Title: Auxilin (DNAJC6), Homo sapiens

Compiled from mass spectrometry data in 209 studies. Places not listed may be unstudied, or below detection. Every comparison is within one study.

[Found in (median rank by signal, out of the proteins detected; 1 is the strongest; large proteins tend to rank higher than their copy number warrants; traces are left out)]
- premotor cortex; #250 of 3700 (1 study)
- temporal cortex; #340 of 4800 (2 studies, 280 to 400)
- entorhinal cortex; #380 of 4800 (1 study)
- perirhinal cortex; #440 of 4900 (1 study)
- hippocampal graft (Homo sapiens with Mus musculus); #620 of 7600 (1 study)
- hippocampus; #470 of 4100 (4 studies, 340 to 620)
- CA1 region of hippocampus; #540 of 5300 (1 study)
- temporal lobe; #490 of 3800 (1 study)
- frontal cortex; #490 of 3500 (6 studies, 290 to 900)
- parietal cortex; #520 of 3700 (1 study)
- cerebral cortex; #630 of 5500 (5 studies, 430 to 940)
- dentate gyrus; #620 of 4900 (1 study)
- occipital cortex; #600 of 3800 (1 study)
- brain; #690 of 4700 (5 studies, 460 to 2300)
- sensorimotor cortex; #580 of 3200 (1 study)
- middle temporal gyrus; #580 of 3200 (1 study)
- substantia nigra; #670 of 3200 (4 studies, 410 to 850)
- amygdala; #510 of 1700 (1 study)
- dorsolateral prefrontal cortex; #660 of 2800 (1 study)
- motor cortex; #740 of 3000 (1 study)
- HEL92.1.7 cells; #1100 of 5800 (1 study)
- medulla oblongata; #780 of 2900 (1 study)
- cerebellum; #920 of 3700 (5 studies, 510 to 1100)
- brainstem; #970 of 4000 (1 study)
- prefrontal cortex; #640 of 1600 (3 studies, 630 to 720)
- Purkinje cells; #960 of 3400 (1 study)
- white matter; #840 of 2600 (5 studies, 460 to 1400)
- iPSC-derived cortical neurons; #1300 of 5500 (2 studies, 600 to 1900)
- cerebellar cortex; #660 of 1500 (1 study)
- olfactory bulb; #1200 of 3000 (2 studies, 1200 to 1300)
- blood serum; #840 of 1300 (1 study)
- iPSC-derived dopaminergic neurons; #2200 of 8800 (1 study)
- induced neurons; #1800 of 5900 (5 studies, 1100 to 4000)
- midbrain organoids; #1200 of 2500 (1 study)
- iPSC-derived neurons; #2100 of 6900 (5 studies, 1400 to 5200)
- Merkel cell carcinoma xenograft tumor (Homo sapiens with Mus musculus); #2700 of 11000 (1 study)
- MEG-01 cells; #2200 of 7300 (2 studies, 2100 to 2400)
- fibroblasts (Homo sapiens with Murine respirovirus); #2300 of 7300 (1 study)
- cortical organoids; #1900 of 4900 (3 studies, 780 to 2000)
- neuroblastoma cells; #1800 of 3800 (1 study)
- cortical neurons; #1400 of 2200 (1 study)
- HFFF-TERT fibroblasts (Homo sapiens with human cytomegalovirus); #2700 of 7300 (1 study)
- neurons; #2500 of 5800 (1 study)
- pluripotent stem cell-derived neurons; #2100 of 4100 (1 study)
- anterior lens capsule; #2500 of 5500 (1 study)
- cerebral organoids; #2600 of 6100 (3 studies, 1900 to 2900)
- iPSC-derived midbrain dopaminergic neurons; #2800 of 6800 (2 studies, 1600 to 4100)
- glioblastoma tumor; #2000 of 3100 (1 study)
- BE(2)-C cells; #2600 of 5400 (2 studies, 460 to 4700)
- UT-7 cells; #2700 of 5900 (1 study)
- SK-N-BE(2) cells (Homo sapiens with Human alphaherpesvirus 3); #2700 of 5600 (1 study)
- SET-2 cells; #2900 of 5900 (1 study)
- SK-N-BE(2) cells; #3100 of 6600 (2 studies, 2600 to 3600)
- high-grade glioma; #2600 of 4600 (1 study)
- Ramos cells; #3200 of 6800 (1 study)
- hESC-derived organoids; #3300 of 7200 (1 study)
- glioblastoma; #3100 of 6400 (3 studies, 960 to 5900)
- medulloblastoma; #3600 of 8200 (1 study)
- cardiac organoids; #3200 of 6600 (1 study)
- double-positive cells; #3000 of 5800 (1 study)
- medulloblastoma tumor; #3700 of 8300 (1 study)
- cervical squamous cell carcinoma cells; #3400 of 6300 (1 study)
- HEL cells; #3100 of 5500 (1 study)
- K562 cells; #3500 of 7000 (16 studies, middle half 3200 to 3700)
- HFFF-TERT fibroblasts (Homo sapiens with Human betaherpesvirus 5); #3400 of 6200 (1 study)
- HFFF2 cells (Homo sapiens with Human betaherpesvirus 5); #3600 of 6800 (1 study)
- iPSC-derived neural cells; #4000 of 8300 (1 study)
- glioma stem cells; #3700 of 7000 (1 study)
- MD55A3 cells; #3900 of 7700 (1 study)
- A375 cells; #3800 of 7400 (6 studies, 3200 to 5000)
- COR-L24 cells; #4200 of 8500 (1 study)
- SH-SY5Y cells; #4100 of 8000 (10 studies, middle half 3000 to 5000)
- H460 cells; #3800 of 6500 (1 study)
- HFFF-TERT fibroblasts (Homo sapiens with Vaccinia virus); #4000 of 6900 (2 studies)
- fibroblasts (Homo sapiens with human cytomegalovirus); #3900 of 6600 (1 study)
- KCNR cells; #4500 of 8700 (1 study)
- HMC3 cells; #4400 of 8200 (1 study)
- Flp-In T-REx 293 cells; #4500 of 8300 (1 study)
- A-498 cells; #4300 of 7400 (1 study)
- OVCAR-8 cells; #3900 of 6300 (2 studies, 3800 to 4100)
- MDA-MB-468 cells; #5200 of 11000 (1 study)
- 1BR3-hTERT cells; #4300 of 7400 (1 study)
- telencephalic organoids; #3900 of 5900 (1 study)
- SK-MEL-147 cells; #4600 of 8000 (1 study)
- iPSC-derived neuronal cells; #4600 of 7600 (1 study)
- MAST109 cells; #4900 of 8700 (1 study)
- HMy2.C1R cells; #4600 of 7700 (1 study)
- K029A cells; #4200 of 6300 (1 study)
- HFFF2 cells; #4400 of 6700 (1 study)
- HEK293T cells; #4800 of 8000 (4 studies, 4600 to 6400)
- TT cells; #4900 of 8100 (1 study)
- HEK293 cells; #4900 of 8200 (7 studies, 3600 to 6200)
- PSN1 cells; #5200 of 8900 (1 study)
- BLM cells; #4800 of 7700 (1 study)
- NCI-H660 cells; #5400 of 9500 (1 study)
- pancreatic islets; #4700 of 6900 (1 study)
- D283 Med cells; #5600 of 9600 (1 study)
- RC-K8 cells; #5100 of 7800 (1 study)
- Mast97 cells; #5400 of 8700 (1 study)
- HCT116 cells; #5600 of 9000 (3 studies, 3000 to 6800)
- HAP1 cells; #5600 of 8500 (3 studies, 4000 to 6400)
- iPSC-derived cardiomyocytes; #6500 of 11000 (1 study)
- T-REx-293 cells; #6000 of 8900 (1 study)
- MDA-MB-231 cells; #6200 of 9300 (4 studies, 3000 to 6400)
- lymphoma cell lines; #6300 of 9100 (1 study)
- Huh7 cells; #7500 of 11000 (1 study)

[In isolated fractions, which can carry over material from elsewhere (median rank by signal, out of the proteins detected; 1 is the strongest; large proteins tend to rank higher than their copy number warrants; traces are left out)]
- angular gyrus, sarkosyl-insoluble fraction; #160 of 7500 (1 study)
- hippocampus, extracellular vesicles; #81 of 870 (1 study)
- angular gyrus, Sarkosyl-soluble fraction; #220 of 4000 (1 study)
- caudate nucleus, extracellular vesicles; #110 of 840 (1 study)
- prefrontal cortex, extracellular vesicles; #130 of 820 (1 study)
- cerebral cortex, synaptoneurosomes; #450 of 5400 (1 study)
- cerebral cortex, sarkosyl-insoluble fraction; #310 of 1800 (1 study)
- spinal cord, synaptoneurosomes; #540 of 5500 (1 study)
- brain white matter, myelin; #600 of 4600 (1 study)
- cerebral cortex, insoluble fraction; #330 of 1200 (1 study)
- frontal cortex, aggregate-depleted supernatant; #400 of 1500 (1 study)
- white matter, extracellular vesicles; #670 of 3500 (1 study)
- frontal cortex, sarkosyl-insoluble fraction; #540 of 2100 (1 study)
- hippocampus, RIPA buffer extract; #820 of 4200 (1 study)
- hippocampus, lysis buffer extract; #890 of 4300 (1 study)
- cerebral cortex, microvessels; #1200 of 6100 (1 study)

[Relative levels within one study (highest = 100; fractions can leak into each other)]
- SK-BR-3 cells 100, LCC2 cells 48, HCC1187 cells 42, HCC1937 cells 41, down to HCC1569 cells 24
- HCC1143 cells 100, MDA-MB-157 cells 75, BT-20 cells 62, MCF7 cells 50, down to CAL-51 cells 27
- MDA-MB-468 cells 100, HCC2157 cells 88, MDA-MB-231 cells 77, SUM185PE cells 57, down to HCC1937 cells 36
- HEL92.1.7 cells 100, UT-7 cells 21, SET-2 cells 19, KG-1 cells 2
- TANOUE cells 100, ALL-PO cells 37, Jurkat cells 36, A3 cells 34, down to 697 cells 6
- COR-L24 cells 100, TT cells 55, SU.86.86 cells 2, KYSE-270 cells 2
- K562 cells 100, SK-MEL-147 cells 60, BLM cells 49, SK-MEL-2 cells 24, down to A431 cells 11
- PH5CM-LTb1 cells 100, PH5CH-LTm cells 68, PH5CH cells 65, HuH-1 cells 16, down to Hep3B cells 1
- K562 cells 100, MOLM-16 cells 72, NOMO-1 cells 20

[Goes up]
- human A375 melanoma cells; riboflavin-deficient vs 1 µM riboflavin medium, 96 h: 1.6x (n=5)
- adrenal gland tissue from children; adrenocortical tumour vs normal adrenal tissue: 1.8x (n=32)
- primary human brain astrocytes cultured from healthy cortical tissue; HIV-1 and SARS-CoV-2 co-infection vs mock: 1.5x (n=3)
- human cerebral organoids derived from stem cells; day 43 vs day 0 of differentiation: 1.5x (n=4)
- human cerebral organoids derived from stem cells; day 70 vs day 0 of differentiation: 3.2x (n=4)
- human cerebral organoids derived from stem cells; day 120 vs day 0 of differentiation: 3.3x (n=4)
- cortical neurons differentiated from human induced pluripotent stem cells vs neural progenitor cells differentiated from human induced pluripotent stem cells; neurons vs neural progenitor cells: quantified only in Neurons (n=6)
- 10-week cortical organoids differentiated from human induced pluripotent stem cells vs human induced pluripotent stem cells (UCLiOO017-A-1 line); cortical organoids (IDMA medium) vs undifferentiated iPSCs: quantified only in IDMA organoid (n=3)
- 10-week cortical organoids differentiated from human induced pluripotent stem cells vs human induced pluripotent stem cells (UCLiOO017-A-1 line); cortical organoids (BrainPhys medium) vs undifferentiated iPSCs: quantified only in BrainPhys organoid (n=3)
- cultured human cells (FamC set); Torin plus ATR inhibitor vs Torin alone: 1.4x (n=4)
- human neural stem cells differentiated in culture for 14 days vs human neural stem cells in culture; 14 days of differentiation (PBS) vs undifferentiated: quantified only in PBS (n=3)
- embryoid bodies differentiated from human H9 embryonic stem cells vs human H9 embryonic stem cells; embryoid body differentiation vs undifferentiated stem cells: 1.4x (n=3)
- embryoid bodies differentiated from human HS980 embryonic stem cells vs human HS980 embryonic stem cells; embryoid body differentiation vs undifferentiated stem cells: 2.6x (n=3)
- human Hap1 cells; chloroquine vs untreated: 1.4x (n=2)
- human Hap1 cells; chloroquine vs untreated, both DDI2 knockout: 1.4x (n=2)
- human HEK293T cells; MG132 vs DMSO in complete medium: 1.9x (n=4)
- CD34-positive hematopoietic stem cells from mobilized peripheral blood of healthy donors, expanded in vitro; 14 days on 2D polystyrene vs day 0: 1.5x (n=4)
- CD34-positive hematopoietic stem cells from mobilized peripheral blood of healthy donors, expanded in vitro; 14 days on 3D PDMS scaffolds vs day 0: 1.9x (n=4)
- human hiPSC-derived Ngn2-induced neurons vs human hiPSCs; Ngn2-induced neurons (18 days) vs hiPSCs: 75x (n=2)
- H9 human embryonic stem cells differentiating into induced neurons by NGN2 induction; day 1 vs day 0 of neuronal differentiation: 1.8x (n=2)
- H9 human embryonic stem cells differentiating into induced neurons by NGN2 induction; day 2 vs day 0 of neuronal differentiation: 2.9x (n=2)
- H9 human embryonic stem cells differentiating into induced neurons by NGN2 induction; day 4 vs day 0 of neuronal differentiation: 3.2x (n=2)
- H9 human embryonic stem cells differentiating into induced neurons by NGN2 induction; day 6 vs day 0 of neuronal differentiation: 4.6x (n=2); this study has 3 more such comparisons
- human iPSC-derived cardiomyocytes; day 60 vs day 5 of maturation, wild type: 2.6x (n=3)
- human KOLF2.1J iPSCs differentiated into neurons in culture; day 3 of neuronal differentiation vs undifferentiated iPSCs: 8.6x (n=5)
- human KOLF2.1J iPSCs differentiated into neurons in culture; day 7 of neuronal differentiation vs undifferentiated iPSCs: 32x (n=5)
- human KOLF2.1J iPSCs differentiated into neurons in culture; day 10 of neuronal differentiation vs undifferentiated iPSCs: 51x (n=5)
- human KOLF2.1J iPSCs differentiated into neurons in culture; day 14 of neuronal differentiation vs undifferentiated iPSCs: 77x (n=5); this study has 2 more such comparisons
- human Ff-I01 iPSCs differentiated into hepatocyte-like cells in 2D culture; day 4 of differentiation vs day 0 iPSCs: 2.9x (n=2)
- human Ff-I01 iPSCs differentiated into hepatocyte-like cells in 2D culture; day 7 of differentiation vs day 0 iPSCs: 3.2x (n=3)
- human Ff-I01 iPSCs differentiated into hepatocyte-like cells in 2D culture; day 9 of differentiation vs day 0 iPSCs: 3.7x (n=3)
- human Ff-I01 iPSCs differentiated into hepatocyte-like cells in 2D culture; day 11 of differentiation vs day 0 iPSCs: 4.7x (n=3); this study has 2 more such comparisons
- human K029A melanoma cells; chronic BRAF-inhibitor resistant vs parental, both DMSO-treated: 12x (n=3)
- human LUHMES cells differentiated towards neurons in culture; day 15 of differentiation vs day 0, wild type: quantified only in WT day 15 (n=3)
- early-stage non-small cell lung cancer tumours; large cell neuroendocrine carcinoma vs adenocarcinoma: 2x (n=10)
- human MDA-MB-231 breast cancer cells; palbociclib (7 days) vs DMSO, in serum-containing medium: 1.6x (n=2)
- human MDA-MB-231 breast cancer cells; palbociclib (7 days) vs DMSO, serum-free medium for the last 24 h: 1.6x (n=3)
- human OCI-Ly7 diffuse large B cell lymphoma cells; EZH2 inhibitor vs DMSO: 2.1x (n=4)
- human RC-K8 lymphoma cell clones; ZNF217 knockout vs wild type: 1.5x (n=4)
- human SU-DHL-6 diffuse large B cell lymphoma cells; DOT1L inhibitor plus EZH2 inhibitor vs DMSO: 1.8x (n=4)
- intact dorsal forebrain-enriched telencephalic organoids grown from human H9 embryonic stem cells; day 90 vs day 60: 1.6x (n=3)

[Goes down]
- human A375 melanoma cells; CR-1-31-B (10 nM, 36 h) vs DMSO: 1.6x (n=4)
- BRAF-inhibitor-resistant human A375R melanoma cells selected with PLX4032 vs human A375 melanoma cells; BRAF-inhibitor-resistant A375R vs parental A375, both DMSO-treated: 1.5x (n=4)
- angular gyrus of human brain, sarkosyl-insoluble fraction; Alzheimer's disease vs age-matched controls: 1.5x (n=44)
- brain microvessels isolated from post-mortem human cortex; development group (neonates and infants) vs children and adults: 1.8x (n=10)
- frontal cortex tissue homogenates from human donors; cerebral amyloid angiopathy vs non-demented controls (Braak 0-3): 1.7x (n=5)
- human HMC3 microglial cells; narciclasine (24 h) vs DMSO: 1.7x (n=3)
- human JMSU1 bladder cancer cells; erdafitinib-resistant vs parental: 1.7x (n=3)
- human LX-2 hepatic stellate cell line lysates; TGF-β1 vs untreated: 1.8x (n=6)
- human SH-SY5Y neuroblastoma cells; retinoic acid (7 days) vs vehicle: quantified only in vehicle 7 d (n=3)

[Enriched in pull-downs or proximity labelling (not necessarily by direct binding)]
- streptavidin pull-downs of biotinylated proteins from human HEK293 DPP9 knockout Flp-In T-REx cells; HA-miniTurboID-DPP9 S730A pull-down vs cells without bait, both with thapsigargin: 7.8x (n=2)

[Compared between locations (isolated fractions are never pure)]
- extracellular vesicles isolated by density gradient from postmortem brain tissue of individuals with Alzheimer's disease; density fraction 4 (endo-lysosomal-enriched EVs) vs fraction 1 (plasma membrane-enriched EVs): 2x higher (n=8)
- extracellular vesicles isolated by density gradient from postmortem brain tissue of individuals with Alzheimer's disease; density fraction 8 vs fraction 1: 3.6x higher (n=5)
- cortical brain tissue of healthy adult humans; isolated cerebral vessels vs bulk cortical tissue: 7x lower (n=4)
- Homo sapiens; HLE cells vs PH5CH hepatocytes: 11x lower (n=3)
- Homo sapiens iPSC-derived cortical neurons; neurites vs somata, wild-type ZNF804A: 2.1x higher (n=5)
- Homo sapiens; hSYN1::dTomato+ neurons vs SOX2::EGFP+ progenitors at day 40: 2.3x higher (n=3)
- Homo sapiens; hSYN1::dTomato+ neurons vs SOX2::EGFP+ progenitors at day 60: 2x higher (n=3)
- Homo sapiens; hSYN1::dTomato+ neurons vs SOX2::EGFP+ progenitors at day 90: 1.8x higher (n=3)
- Homo sapiens; hSYN1::dTomato+ neurons vs SOX2::EGFP+ progenitors at day 120: 2x higher (n=3)
- Homo sapiens prefrontal cortex; large EVs vs small EVs, both from non-demented controls: 2.1x lower (n=3, technical repeats)

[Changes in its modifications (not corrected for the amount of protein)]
- S566 phosphorylation (O75061): FACS-sorted erythroid cells from in vitro differentiation of human CD34+ hematopoietic stem and progenitor cells; orthochromatic stage vs polychromatophilic stage: 2.3x higher (n=4)
- S566 phosphorylation (O75061): human RPE-1 retinal pigment epithelial cells; DYRK1A(WT)-SFB overexpression vs parental: 1.4x higher (n=4)
- S566 phosphorylation (O75061): human RPE-1 retinal pigment epithelial cells; kinase-dead DYRK1A(K188R)-SFB vs wild-type DYRK1A-SFB overexpression: 1.3x lower (n=4)
- S566 phosphorylation (O75061): human SH-SY5Y neuroblastoma cells, serum-starved for 4 h; insulin (10 nM, 15 min) vs unstimulated: 1.6x lower (n=5)
- S566 and/or S570 phosphorylation (O75061): human foreskin fibroblast HFF-1 cells; monkeypox virus infection (24 h) vs mock: quantified only in MPXV 24 h (n=5)
- S570 phosphorylation (O75061): human BL-2 Burkitt lymphoma cells; 30 min anti-IgM stimulation vs unstimulated, both with DMSO solvent: 1.5x lower (n=2)
- S570 phosphorylation (O75061): washed blood platelets from healthy adult volunteers; CRP-XL (10 µg/ml, 5 min) vs resting: 2.1x lower (n=5)
- S570 phosphorylation (O75061): FACS-sorted erythroid cells from in vitro differentiation of human CD34+ hematopoietic stem and progenitor cells; orthochromatic stage vs polychromatophilic stage: 2.2x higher (n=4)
- S570 phosphorylation (O75061): human NCI-H358 lung cancer cells; MRTX1257 (72 h) vs DMSO: 1.4x lower (n=4)
- S570 phosphorylation (O75061): human HCT116 cells; Salmonella infection (30 min) vs uninfected: 1.6x higher (n=3)
- S570 phosphorylation (O75061): human RPE-1 retinal pigment epithelial cells; DYRK1A(WT)-SFB overexpression vs parental: 2x higher (n=4)
- S570 phosphorylation (O75061): human RPE-1 retinal pigment epithelial cells; kinase-dead DYRK1A(K188R)-SFB vs wild-type DYRK1A-SFB overexpression: 2x lower (n=4)
- S654 phosphorylation (O75061): human foreskin fibroblast HFF-1 cells; monkeypox virus infection (12 h) vs mock: 1.7x higher (n=5)
- S654 phosphorylation (O75061): human foreskin fibroblast HFF-1 cells; monkeypox virus infection (24 h) vs mock: 2.6x higher (n=5)
- S658 phosphorylation (O75061): human foreskin fibroblast HFF-1 cells; monkeypox virus infection (12 h) vs mock: 1.7x higher (n=5)
- S658 phosphorylation (O75061): human foreskin fibroblast HFF-1 cells; monkeypox virus infection (24 h) vs mock: 2.5x higher (n=5)
- T572 phosphorylation (O75061): human ML-1 cells; 10% serum (10 min) vs untreated: 2.5x lower (n=4)
- T657 phosphorylation (O75061): FACS-sorted erythroid cells from in vitro differentiation of human CD34+ hematopoietic stem and progenitor cells; orthochromatic stage vs polychromatophilic stage: 3.3x higher (n=4)
- Y752 phosphorylation (O75061): human ML-1 cells; 10% serum (10 min) vs untreated: 2.3x lower (n=4)